Protein composition of unfractionated dog cerebrospinal fluid [1-497 of 995]

Cerebrospinal fluid was taken by cisternal puncture from dogs shortly after euthanasia, cleared of cells by centrifugation and pooled across animals into separate pools. Intact CSF was digested without any vesicle isolation or depletion. It is the reference material against which vesicle-enriched fractions of the same fluid are judged.

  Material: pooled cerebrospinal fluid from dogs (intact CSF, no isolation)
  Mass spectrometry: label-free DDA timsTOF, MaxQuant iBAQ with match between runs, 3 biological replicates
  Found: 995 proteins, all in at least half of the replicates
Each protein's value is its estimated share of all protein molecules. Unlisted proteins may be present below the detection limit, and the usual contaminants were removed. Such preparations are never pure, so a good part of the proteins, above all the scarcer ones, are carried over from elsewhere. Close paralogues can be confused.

gene	protein_name	share (ppm)	found_in
ALB	Albumin	110000	3/3
PTGDS	Prostaglandin-H2 D-isomerase	110000	3/3
APOA1	Apolipoprotein A-I	85000	3/3
AGT	Angiotensin 1-10	63000	3/3
APOE	Apolipoprotein E	57000	3/3
CLU	Clusterin	44000	3/3
TF	Beta-1 metal-binding globulin	34000	3/3
H9GWR8	Uncharacterized protein	29000	3/3
TTR	Transthyretin	26000	3/3
CLEC3B	C-type lectin domain family 3 member B	22000	3/3
HP	Haptoglobin	17000	3/3
KLK6	Kallikrein-related peptidase 6	13000	3/3
APOD	Apolipoprotein D	13000	3/3
E2RCC8	Uncharacterized protein	12000	3/3
B2M	Beta-2-microglobulin	12000	3/3
GSN	Actin-depolymerizing factor	12000	3/3
C3	C3-beta-c	11000	3/3
GC	Gc-globulin	9600	3/3
AHSG	Alpha-2-HS-glycoprotein	8400	3/3
SERPINA1	Serpin family A member 1	8100	3/3
SERPING1	Serpin family G member 1	7800	3/3
A0A5F4CSF0	Ig-like domain-containing protein	7600	3/3
RBP4	Plasma retinol-binding protein	7100	3/3
FETUB	Fetuin B	6800	3/3
A1BG	Alpha-1-B glycoprotein	6700	3/3
SERPINF1	Serpin family F member 1	6200	3/3
SPP1	Secreted phosphoprotein 1	6000	3/3
LOC607874	Cystatin domain-containing protein	5700	3/3
APOH	Beta-2-glycoprotein 1	5200	3/3
LOC481722	C4a anaphylatoxin	4900	3/3
A0A5F4CPZ6	Ig-like domain-containing protein	4800	3/3
SERPINA3	SERPIN domain-containing protein	4300	3/3
FBLN1	Fibulin-1	4200	3/3
PCOLCE	Procollagen C-endopeptidase enhancer	4200	3/3
KNG1	Kininogen 1	3800	3/3
PCSK1N	Proprotein convertase subtilisin/kexin type 1 inhibitor	3300	3/3
L7N0F2	Ig-like domain-containing protein	3100	3/3
LUM	Lumican	3100	3/3
CHGB	Chromogranin B	3100	3/3
SERPINC1	Antithrombin-III	3100	3/3
C7	Complement C7	2800	3/3
APOA4	Apolipoprotein A-IV	2800	3/3
LOC100685620	Alpha-1-acid glycoprotein	2700	3/3
C1QC	Complement C1q C chain	2700	3/3
NPC2	NPC intracellular cholesterol transporter 2	2600	3/3
A0A5F4CWK7	Ig-like domain-containing protein	2600	3/3
VTN	Vitronectin	2500	3/3
EFEMP1	EGF containing fibulin extracellular matrix protein 1	2400	3/3
FBLN5	Fibulin-5	2400	3/3
CFH	Uncharacterized protein	2400	3/3
PLTP	Phospholipid transfer protein	2300	3/3
LRG1	Leucine rich alpha-2-glycoprotein 1	2300	3/3
PLG	Plasminogen	2200	3/3
UBA52	Ubiquitin-ribosomal protein eL40 fusion protein	2100	3/3
IGFBP2	Insulin-like growth factor-binding protein 2	2100	3/3
LOC611458	Uncharacterized protein	2000	3/3
C1S	Complement C1s	1900	3/3
NCAM1	Neural cell adhesion molecule 1	1900	3/3
ENPP2	Ectonucleotide pyrophosphatase/phosphodiesterase 2	1900	3/3
A0A5F4C1S5	Ig-like domain-containing protein	1900	3/3
ARHGAP45	Adipsin	1900	3/3
FAM3C	Protein FAM3C	1800	3/3
C1R	Complement subcomponent C1r	1700	3/3
C2	C3/C5 convertase	1700	3/3
IGF2	Insulin-like growth factor II	1700	3/3
FN1	Fibronectin	1700	3/3
CFB	C3/C5 convertase	1700	3/3
THY1	Thy-1 antigen	1700	3/3
HRG	Histidine rich glycoprotein	1600	3/3
OGN	Mimecan	1600	3/3
LYZF1	Lysozyme C, spleen isozyme	1600	3/3
CNTN1	Contactin 1	1600	3/3
F2	Prothrombin	1600	3/3
PIK3IP1	Phosphoinositide-3-kinase interacting protein 1	1600	3/3
CANT1	Galectin-3-binding protein	1600	3/3
GPX3	Glutathione peroxidase	1500	3/3
Dkk-3	Dickkopf 3 homolog	1500	3/3
SOD1	Superoxide dismutase [Cu-Zn]	1500	3/3
CD59	MAC-inhibitory protein	1500	3/3
CCL23	SCY domain-containing protein	1500	3/3
H1-2	Histone H2B	1400	3/3
P01785	Ig heavy chain V region MOO	1400	3/3
SERPINF2	Serpin family F member 2	1400	3/3
TMSB4X	Thymosin beta	1400	3/3
SERPIND1	Serpin family D member 1	1300	3/3
LSAMP	Limbic system associated membrane protein	1300	3/3
LOC100855558	GLOBIN domain-containing protein	1200	3/3
CCT2	CCT-beta	1200	2/3
MGP	Matrix Gla protein	1200	3/3
CFI	Complement factor I	1200	3/3
ITIH4	Inter-alpha-trypsin inhibitor heavy chain 4	1200	3/3
PRNP	Major prion protein	1200	3/3
NAPA	NSF attachment protein alpha	1200	3/3
SPARCL1	SPARC-like protein 1	1100	3/3
GM2A	GM2 ganglioside activator	1100	3/3
B4GAT1	Beta-1,4-glucuronyltransferase 1	1100	3/3
PEBP4	Phosphatidylethanolamine binding protein 4	1100	3/3
AZGP1	Alpha-2-glycoprotein 1, zinc-binding	1100	3/3
WFIKKN2	Uncharacterized protein	980	3/3
APLP1	Amyloid beta precursor like protein 1	980	3/3
IGFBP7	Insulin like growth factor binding protein 7	980	3/3
AFP	Alpha fetoprotein	960	3/3
JCHAIN	Joining chain of multimeric IgA and IgM	960	3/3
A0A5F4DJ18	Ig-like domain-containing protein	950	3/3
ATP6AP2	ATPase H(+)-transporting lysosomal accessory protein 2	950	3/3
SCG3	Secretogranin III	870	3/3
607076	Monocyte differentiation antigen CD14	850	3/3
Q7M321	Plasmin	820	3/3
PROS1	Vitamin K-dependent protein S	820	3/3
IGFBP6	Insulin like growth factor binding protein 6	780	3/3
IGHM	Immunoglobulin heavy constant mu	770	3/3
J9P9J6	Uncharacterized protein	770	3/3
A0A5F4CSD5	Ig-like domain-containing protein	750	3/3
PSAP	Prosaposin	750	3/3
FGG	Fibrinogen gamma chain	740	3/3
LGALS1	Galectin	710	3/3
CTSC	Dipeptidyl peptidase 1	700	3/3
PEBP1	Phosphatidylethanolamine-binding protein 1	690	3/3
IGKC	Immunoglobulin kappa constant	690	3/3
FGB	Fibrinogen beta chain	680	3/3
MFAP5	Microfibril associated protein 5	670	3/3
NTM	Neurotrimin	660	3/3
CP	Ceruloplasmin	660	3/3
DBI	Acyl-CoA-binding protein	650	3/3
FGA	Fibrinogen alpha chain	650	3/3
CCN3	Cellular communication network factor 3	640	3/3
CFL1	Cofilin, non-muscle isoform	620	3/3
PI16	Peptidase inhibitor 16	620	3/3
SCG5	C-terminal peptide	610	3/3
Crsp-3	Calcitonin receptor-stimulating peptide 3	610	3/3
SPARC	Osteonectin	610	3/3
C5NM83	Chromogranin A	600	3/3
COL1A1	Collagen alpha-1(I) chain	590	3/3
MAN2B1	Alpha-mannosidase	570	3/3
F1PH61	Ig-like domain-containing protein	570	3/3
VGF	VGF nerve growth factor inducible	560	3/3
MOG	Myelin oligodendrocyte glycoprotein	560	3/3
NUCB1	Nucleobindin-1	530	3/3
GOT1	Aspartate aminotransferase	530	3/3
NPTX1	Neuronal pentraxin 1	530	3/3
CHI3L1	Chitinase-3-like protein 1	530	3/3
PENK	Leu-enkephalin	520	3/3
WFDC2	WAP four-disulfide core domain protein 2	520	3/3
GAPDH	Glyceraldehyde-3-phosphate dehydrogenase	510	3/3
RAB1	Ribonuclease A B1	500	3/3
EFEMP2	EGF containing fibulin extracellular matrix protein 2	500	3/3
PON3	Paraoxonase	490	3/3
ECM1	Uncharacterized protein	480	3/3
CLSTN1	Uncharacterized protein	480	3/3
NELL2	Neural EGFL like 2	470	3/3
BCAT1	Branched-chain-amino-acid aminotransferase	470	2/3
HBB	Hemoglobin subunit beta	460	3/3
A0A5F4CBH6	Ig-like domain-containing protein	460	3/3
LBP	Lipopolysaccharide-binding protein	460	3/3
LOC480601	SCY domain-containing protein	460	3/3
MMP-2	72 kDa gelatinase	450	3/3
C1QB	Adiponectin A	450	3/3
J9NZT2	Ig-like domain-containing protein	440	3/3
RARRES2	Chemerin	430	3/3
SCRG1	Stimulator of chondrogenesis 1	430	3/3
MPZL1	Myelin protein zero like 1	420	3/3
FOLR1	Folate_rec domain-containing protein	420	3/3
A0A5F4DCY9	Ig-like domain-containing protein	420	3/3
ATP6AP1	ATPase H+ transporting accessory protein 1	420	3/3
SERPINA5	SERPIN domain-containing protein	410	3/3
AMBP	Alpha-1-microglobulin	410	3/3
TIMP2	Metalloproteinase inhibitor 2	400	3/3
FGL2	Fibrinogen like 2	400	3/3
ANXA7	Annexin	390	2/3
APOC1	Apolipoprotein C-I	390	3/3
GAS6	Growth arrest specific 6	390	3/3
A0A5F4D5I3	Ig-like domain-containing protein	390	3/3
NRCAM	Neuronal cell adhesion molecule	390	3/3
C1QA	Complement C1q subcomponent subunit A	380	3/3
CALY	Calcyon neuron specific vesicular protein	380	3/3
CST6	Cystatin E/M	380	3/3
BTD	Biotinidase	370	3/3
CHL1	Cell adhesion molecule L1 like	360	3/3
A0A5F4DAX5	Ig-like domain-containing protein	360	3/3
GOLM1	Golgi membrane protein 1	360	3/3
APOC3	Apolipoprotein C-III	360	3/3
FSTL1	Follistatin like 1	350	3/3
F1PKN5	Ig-like domain-containing protein	350	3/3
QSOX1	Sulfhydryl oxidase	350	3/3
J9P3L5	Ig-like domain-containing protein	340	3/3
A0A5F4DC46	Endostatin domain-containing protein	340	3/3
PAM	Peptidylglycine alpha-amidating monooxygenase	320	3/3
APP	Amyloid-beta A4 protein	310	3/3
SMPDL3A	Acid sphingomyelinase-like phosphodiesterase	310	3/3
ALDOC	Fructose-bisphosphate aldolase	310	3/3
CADM4	Cell adhesion molecule 4	310	3/3
CD44	CD44 antigen	310	3/3
TIMP1	Metalloproteinase inhibitor 1	300	3/3
CD5L	Apoptosis inhibitor of macrophage	300	3/3
BCAN	Brevican	300	3/3
CADM3	Cell adhesion molecule 3	300	3/3
NCAM2	Neural cell adhesion molecule 2	300	3/3
C9	Complement C9	290	3/3
DENND5A	DENN domain containing 5A	290	2/3
THBS4	Thrombospondin 4	290	3/3
mif	Macrophage migration inhibitory factor	270	2/3
TGFBI	Transforming growth factor-beta-induced protein ig-h3	270	3/3
C5	Complement C5	270	3/3
OLFML3	Olfactomedin like 3	260	3/3
TTC7A	Tetratricopeptide repeat domain 7A	250	2/3
HSP90AB1	HATPase_c domain-containing protein	250	3/3
F11R	Junctional adhesion molecule 1	250	3/3
CRTAC1	Cartilage acidic protein 1	250	3/3
L7N0E7	Uncharacterized protein	240	2/3
COL1A2	Collagen alpha-2(I) chain	230	3/3
GSTP1	GST class-pi	230	3/3
VNN1	Pantetheinase	230	3/3
LDHB	L-lactate dehydrogenase	220	3/3
C4BPA	Complement component 4 binding protein alpha	220	3/3
EXTL2	Exostosin like glycosyltransferase 2	220	3/3
FBLN2	Fibulin 2	210	3/3
SOD3	Superoxide dismutase	210	3/3
CTHRC1	Collagen triple helix repeat containing 1	210	3/3
F11	Prekallikrein	200	3/3
CDH2	Cadherin-2	200	3/3
MGAM	Maltase-glucoamylase	200	3/3
SPP2	Secreted phosphoprotein 2	200	3/3
HABP2	Hyaluronan binding protein 2	200	3/3
ACTB	Actin, cytoplasmic 1	200	3/3
ITM2B	Integral membrane protein 2	190	3/3
CCL14	C-C motif chemokine	190	3/3
GPR37	G protein-coupled receptor 37	190	3/3
F1PHL7	IGv domain-containing protein	190	3/3
ALCAM	CD166 antigen	190	3/3
CNTN2	Contactin 2	190	3/3
ITM2C	Integral membrane protein 2	190	2/3
B7-1	T-cell co-stimulatory protein B7-1	180	3/3
A0A5F4DGD5	Ig-like domain-containing protein	180	3/3
LY6H	Lymphocyte antigen 6 family member H	180	3/3
SERPINA11	Serpin family A member 11	180	3/3
MDH1	Malate dehydrogenase	170	3/3
Q9MZD3	Peptidyl-prolyl cis-trans isomerase	170	3/3
C6	Complement component C6	170	3/3
FABP5	Uncharacterized protein	170	3/3
CTSB	Cathepsin B	170	3/3
SST	Somatostatin	170	3/3
PARP6	Pyruvate kinase	170	3/3
ANGPT4	Angiopoietin 4	160	3/3
ITIH1	Inter-alpha-trypsin inhibitor heavy chain 1	160	3/3
PI4K2A	Phosphoglycerate mutase	160	3/3
CUTA	CutA divalent cation tolerance homolog	160	3/3
ITIH2	Inter-alpha-trypsin inhibitor heavy chain 2	160	3/3
VCAM1	Vascular cell adhesion protein 1	160	3/3
PEPD	Peptidase D	150	3/3
INAFM2	Uncharacterized protein	150	3/3
SEZ6L	Seizure related 6 homolog like	150	3/3
TAGLN	Transgelin	150	3/3
ENO2	2-phospho-D-glycerate hydro-lyase	150	3/3
VSIG4	V-set and immunoglobulin domain containing 4	150	3/3
SCG2	Manserin	150	3/3
RAC1	Pancreatic ribonuclease	150	3/3
CREG1	Cellular repressor of E1A stimulated genes 1	150	3/3
APLP2	Amyloid beta precursor like protein 2	150	3/3
CTSD	Cathepsin D	150	3/3
IGFALS	Insulin like growth factor binding protein acid labile subunit	140	3/3
CTSL	Procathepsin L	140	3/3
A0A5F4BTM1	Ig-like domain-containing protein	140	3/3
OPCML	Opioid binding protein/cell adhesion molecule like	140	3/3
NBL1	NBL1, DAN family BMP antagonist	140	3/3
J9NWJ5	Thioredoxin	140	3/3
RDX	Radixin	140	3/3
IGFBP5	Insulin-like growth factor-binding protein 5	140	3/3
SELENOP	SelP_N domain-containing protein	140	2/3
PRDX6	Peroxiredoxin-6	140	3/3
OAF	Out at first protein homolog	140	3/3
CBLN3	Cerebellin 3 precursor	140	3/3
GPLD1	Glycosyl-phosphatidylinositol-specific phospholipase D	130	3/3
F10	Coagulation factor X	130	3/3
PTPRZ1	Protein-tyrosine-phosphatase	130	3/3
NEGR1	Neuronal growth regulator 1	130	3/3
PLXDC2	Plexin domain containing 2	130	3/3
SEMA7A	Semaphorin 7A	130	3/3
CPED1	Cadherin like and PC-esterase domain containing 1	130	3/3
A0A5F4CZV7	Ig-like domain-containing protein	130	2/3
AGRN	Agrin	130	3/3
LMAN2	Vesicular integral-membrane protein VIP36	120	3/3
DAG1	Dystroglycan 1	120	3/3
CADM1	Cell adhesion molecule 1	120	3/3
PRRT3	Proline rich transmembrane protein 3	120	3/3
NID1	Nidogen 1	120	3/3
MFGE8	Milk fat globule EGF and factor V/VIII domain containing	120	3/3
SH3BGRL3	SH3 domain binding glutamate rich protein like 3	120	3/3
SEZ6L2	Seizure related 6 homolog like 2	120	3/3
HSPA5	78 kDa glucose-regulated protein	120	3/3
CD86	CD86 molecule	110	3/3
CNDP1	Carnosine dipeptidase 1	110	3/3
SERPINA4	Serpin family A member 4	110	3/3
LOC102155886	Serum amyloid A protein	110	3/3
RGMA	Repulsive guidance molecule BMP co-receptor a	110	3/3
CSNK1A1	Protein kinase domain-containing protein	110	3/3
APM1	Adiponectin	110	3/3
ANXA4	Annexin A4	110	2/3
OMD	Osteomodulin	110	3/3
CGREF1	Uncharacterized protein	110	3/3
RETN	Resistin	100	3/3
C8B	Complement component 8 subunit beta	100	3/3
F1PKL6	Ig-like domain-containing protein	100	3/3
YWHAZ	14_3_3 domain-containing protein	100	3/3
BGN	Biglycan	99	3/3
SERPINI1	Serpin family I member 1	99	3/3
IGSF8	Immunoglobulin superfamily member 8	99	3/3
MRC2	Mannose receptor C type 2	97	3/3
CD99L2	CD99 molecule like 2	97	2/3
J9PAX5	Ig-like domain-containing protein	96	3/3
JAML	Junction adhesion molecule like	95	3/3
IGFBP4	Insulin-like growth factor-binding protein 4	95	3/3
FGFR1	Fibroblast growth factor receptor	94	3/3
STAB1	Stabilin 1	93	3/3
ALDOA	Fructose-bisphosphate aldolase	92	3/3
PLA2G7	Platelet-activating factor acetylhydrolase	92	3/3
PDYN	Alpha-neoendorphin	92	3/3
SELENOF	Sep15_SelM domain-containing protein	90	3/3
PFN1	Profilin	89	3/3
VWA1	von Willebrand factor A domain containing 1	86	3/3
CTSS	Cathepsin S	86	3/3
F12	Uncharacterized protein	85	3/3
GFAP	Glial fibrillary acidic protein	85	3/3
ADAMTS1	ADAM metallopeptidase with thrombospondin type 1 motif 1	84	3/3
C8A	Complement C8 alpha chain	84	3/3
VCAN	Versican	83	3/3
LOC475497	Uncharacterized protein	82	3/3
ISLR	Immunoglobulin superfamily containing leucine rich repeat	82	3/3
TREM2	Triggering receptor expressed on myeloid cells 2	82	3/3
C1QTNF5	C1q and TNF related 5	82	2/3
A0A5F4CNN7	Ig-like domain-containing protein	81	2/3
CYCS	Cytochrome c	80	3/3
TFRC	Transferrin receptor protein 1	79	3/3
SPON1	F-spondin	79	3/3
CSF1	Colony stimulating factor 1	78	3/3
SLC12A4	Solute carrier family 12 member 4	77	3/3
MFAP2	Microfibril associated protein 2	77	3/3
S100B	Protein S100	76	3/3
CDH13	Cadherin-13	76	3/3
TBX20	T-box transcription factor 20	76	2/3
LAMC1	Laminin subunit gamma 1	75	3/3
HSPG2	Heparan sulfate proteoglycan 2	75	3/3
A0A5F4D572	Ig-like domain-containing protein	75	3/3
MYOC	Myocilin	75	3/3
A0A5F4D2F2	Ig-like domain-containing protein	75	2/3
LTBP4	Latent transforming growth factor beta binding protein 4	74	3/3
F5	Coagulation factor V	73	3/3
J9P0D4	Ig-like domain-containing protein	73	3/3
SHBG	Sex hormone binding globulin	73	3/3
PDGFA	Platelet-derived growth factor A	72	2/3
OXT	Oxytocin/neurophysin I prepropeptide	72	3/3
GDI1	Rab GDP dissociation inhibitor alpha	70	3/3
TTC7B	Tetratricopeptide repeat domain 7B	70	3/3
SERPINA7	Serpin family A member 7	70	3/3
BASP1	Brain abundant membrane attached signal protein 1	70	3/3
H1-0	H1.0 linker histone	69	3/3
CACNA2D1	Calcium voltage-gated channel auxiliary subunit alpha2delta 1	69	3/3
RELN	Reelin	68	3/3
TPI1	Triosephosphate isomerase	68	3/3
DNASE2	Deoxyribonuclease II	68	3/3
B4GALT1	Beta-1,4-galactosyltransferase 1	67	3/3
C6H16orf89	Chromosome 6 C16orf89 homolog	65	3/3
F9	Coagulation factor IX	64	3/3
EPHA4	Receptor protein-tyrosine kinase	64	3/3
SLCO1A2	Solute carrier organic anion transporter family member	63	2/3
TMEM132A	Transmembrane protein 132A	63	3/3
CPN2	Carboxypeptidase N subunit 2	63	3/3
ST14	ST14 transmembrane serine protease matriptase	61	3/3
TGOLN2	Uncharacterized protein	61	3/3
THBS1	Thrombospondin 1	61	3/3
A0A5F4DCA5	Ig-like domain-containing protein	61	3/3
PRDX1	Peroxiredoxin-1	60	3/3
FMOD	Fibromodulin	60	3/3
C3H4orf48	Uncharacterized protein	59	3/3
P01784	Ig heavy chain V region GOM	59	3/3
CALR	Calreticulin	58	3/3
FKBP1A	Peptidylprolyl isomerase	58	3/3
HYAL1	Hyaluronidase	58	3/3
PKIB	cAMP-dependent protein kinase inhibitor beta	58	3/3
PTPRN2	Protein tyrosine phosphatase receptor type N2	58	3/3
DCN	Decorin	57	3/3
PRDX2	Peroxiredoxin 2	57	3/3
A0A5F4CLB9	Ig-like domain-containing protein	56	2/3
PLXNB2	Plexin B2	56	3/3
COL3A1	Collagen type III alpha 1 chain	56	3/3
A0A5F4CHU8	Ig-like domain-containing protein	56	2/3
YWHAQ	14-3-3 protein theta	56	3/3
NRXN3	Uncharacterized protein	56	3/3
RNASET2	Uncharacterized protein	55	3/3
PRG4	Proteoglycan 4	55	3/3
NRN1	Neuritin 1	54	3/3
AEBP1	AE binding protein 1	54	3/3
TNC	Tenascin C	53	3/3
LOC479922	Alpha-amylase	52	3/3
CNPY2	Saposin B-type domain-containing protein	52	3/3
MAN1A1	alpha-1,2-Mannosidase	52	3/3
GPR37L1	G protein-coupled receptor 37 like 1	52	2/3
FGFR2	Fibroblast growth factor receptor 2	52	2/3
CTSF	Cathepsin F	52	3/3
CCL16	C-C motif chemokine	52	2/3
SLC44A2	Solute carrier family 44 member 2	51	2/3
GNPTG	N-acetylglucosamine-1-phosphate transferase subunit gamma	51	3/3
SPINT2	Serine peptidase inhibitor, Kunitz type 2	51	3/3
LOC484897	Uncharacterized protein	51	3/3
PLD3	Phospholipase D family member 3	51	3/3
CRP	Pentaxin	50	2/3
LOC489647	Uncharacterized protein	50	3/3
CCN2	Cellular communication network factor 2	50	3/3
LOC607889	UBC core domain-containing protein	50	3/3
CLEC11A	C-type lectin domain containing 11A	50	3/3
CPB2	Carboxypeptidase B2	49	3/3
PDGFB	Platelet-derived growth factor subunit B	49	3/3
C8G	Complement C8 gamma chain	48	3/3
GAP43	Axonal membrane protein GAP-43	48	3/3
VSTM2A	V-set and transmembrane domain containing 2A	47	3/3
LOC102151751	IGv domain-containing protein	47	3/3
A0A5F4DJC7	Ig-like domain-containing protein	47	3/3
MRC1	Mannose receptor C-type 1	46	3/3
COL12A1	Collagen type XII alpha 1 chain	46	3/3
PROC	Vitamin K-dependent protein C	46	3/3
PDCD1LG2	Programmed cell death 1 ligand 2	46	3/3
NFASC	Neurofascin	46	3/3
SLC16A1	Monocarboxylate transporter 1	45	2/3
RARRES1	Retinoic acid receptor responder 1	45	3/3
A0A5F4CA42	Ig-like domain-containing protein	45	3/3
SRPX	Uncharacterized protein	45	3/3
MARCKS	Uncharacterized protein	45	3/3
AOC3	Amine oxidase	45	3/3
FCMR	Fc fragment of IgM receptor	45	3/3
CDH5	Cadherin-5	45	3/3
PLOD1	Procollagen-lysine 5-dioxygenase	45	3/3
NPTX2	Neuronal pentraxin 2	44	3/3
E2RTC1	Ig-like domain-containing protein	44	2/3
PTX3	Pentraxin 3	44	2/3
APOM	Apolipoprotein M	44	3/3
SPOCK3	SPARC (osteonectin), cwcv and kazal like domains proteoglycan 3	44	3/3
LOC484960	Anaphylatoxin-like domain-containing protein	44	3/3
IFT88	Intraflagellar transport 88	43	3/3
CKB	Creatine kinase B-type	43	3/3
OMG	Oligodendrocyte myelin glycoprotein	43	3/3
CD163	Scavenger receptor cysteine-rich type 1 protein M130	43	3/3
ARHGDIA	Rho GDP dissociation inhibitor alpha	43	3/3
LAMB1	Laminin subunit beta 1	42	3/3
CD109	CD109 molecule	42	3/3
PTPRS	Protein-tyrosine-phosphatase	42	3/3
ADAM15	ADAM metallopeptidase domain 15	41	3/3
SLC3A2	Solute carrier family 3 member 2	41	3/3
COL6A1	Collagen type VI alpha 1 chain	41	3/3
SPOCK1	SPARC (osteonectin), cwcv and kazal like domains proteoglycan 1	41	3/3
KIAA1549L	KIAA1549 like	40	3/3
QPCT	Glutaminyl-peptide cyclotransferase	40	2/3
TWSG1	Twisted gastrulation BMP signaling modulator 1	40	2/3
COL6A3	Collagen type VI alpha 3 chain	40	3/3
HEXB	Beta-N-acetylhexosaminidase	39	3/3
SPOCK2	SPARC (osteonectin), cwcv and kazal like domains proteoglycan 2	39	3/3
PPIC	Peptidyl-prolyl cis-trans isomerase	39	3/3
LAMA2	Laminin subunit alpha 2	38	3/3
ACHE	Carboxylic ester hydrolase	38	3/3
ATP6V1G1	V-type proton ATPase subunit G 1	38	3/3
NPTXR	Uncharacterized protein	37	3/3
CNTFR	Ciliary neurotrophic factor receptor subunit alpha	37	3/3
PCMT1	Protein-L-isoaspartate O-methyltransferase	37	3/3
LYVE1	Lymphatic vessel endothelial hyaluronan receptor 1	36	3/3
NTRK2	Neurotrophic receptor tyrosine kinase 2	36	3/3
POMGNT1	Protein O-linked-mannose beta-1,2-N-acetylglucosaminyltransferase 1	36	3/3
ANXA5	Annexin	36	3/3
SIRPA	Uncharacterized protein	35	3/3
APOC2	Apolipoprotein C-II	35	3/3
PKDCC	Protein kinase domain containing, cytoplasmic	35	3/3
HGFAC	Hepatocyte growth factor activator serine proteases	35	3/3
LAMB2	Laminin subunit beta 2	35	3/3
MLEC	Malectin	35	3/3
BCHE	Carboxylic ester hydrolase	34	3/3
CEACAM1	Uncharacterized protein	34	3/3
MVP	Major vault protein	34	3/3
GALNT2	Polypeptide N-acetylgalactosaminyltransferase	34	3/3
CD93	CD93 molecule	34	3/3
SEZ6	Seizure related 6 homolog	33	3/3
TNN	Tenascin N	33	3/3
CSF1R	Receptor protein-tyrosine kinase	33	3/3
FGL1	Fibrinogen like 1	33	3/3
ADIM	Adiponectin M	33	3/3
NID2	Nidogen 2	32	3/3
PLXDC1	Plexin domain containing 1	32	3/3
HSPA4	Heat shock 70 kDa protein 4	32	2/3
TCN2	Transcobalamin 2	32	3/3
MCAM	Uncharacterized protein	31	3/3
ECM2	Extracellular matrix protein 2	31	3/3
DLA88	DLA class I alpha chain	31	3/3
J9NYY8	Ig-like domain-containing protein	31	2/3
PLA1A	Phospholipase A1 member A	31	3/3
YWHAE	14_3_3 domain-containing protein	31	3/3
PLOD3	Procollagen-lysine 5-dioxygenase	31	3/3
PPL	Periplakin	30	2/3
IL1RAP	Interleukin 1 receptor accessory protein	30	3/3
ITIH3	Uncharacterized protein	29	3/3
MINPP1	Multiple inositol-polyphosphate phosphatase 1	29	3/3
LOC609365	Uncharacterized protein	29	3/3

Albumin and prostaglandin-H2 D-isomerase (beta-trace, a brain-derived CSF marker) lead the list, followed by apolipoprotein A-I, angiotensinogen, apolipoprotein E and clusterin. The fluid mixes plasma-derived proteins such as transferrin, haptoglobin and serpins with brain-derived ones such as chromogranin B and PCSK1N.